**Trypanosoma cruzi Tc00.1047053508881.120 – Prefoldin subunit 3**

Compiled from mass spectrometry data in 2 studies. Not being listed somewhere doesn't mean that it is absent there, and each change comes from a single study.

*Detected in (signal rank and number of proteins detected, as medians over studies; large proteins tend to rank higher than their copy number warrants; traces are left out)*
  epimastigotes | no. 810 of 7500 (1 study)
  cultured cells | no. 540 of 1900 (1 study)
  amastigotes | no. 850 of 4700 (1 study)
  cultured cells | no. 800 of 1900 (1 study)
  trypomastigotes | no. 1200 of 3400 (1 study)